## Danio rerio RAB5B, member RAS oncogene family (rab5b)

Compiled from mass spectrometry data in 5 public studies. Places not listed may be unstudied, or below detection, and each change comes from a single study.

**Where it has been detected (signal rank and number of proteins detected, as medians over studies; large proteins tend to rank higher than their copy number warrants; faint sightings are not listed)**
PAC2 cells — rank 2100 of 6400 (1 study)
atrium — rank 2800 of 5300 (1 study)
larval trunk — rank 3600 of 6800 (1 study)
larva — rank 3900 of 6000 (1 study)

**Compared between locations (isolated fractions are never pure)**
lens nucleus vs lens cortex [lens of adult wild-type AB zebrafish]: 1.7-fold higher (n=3)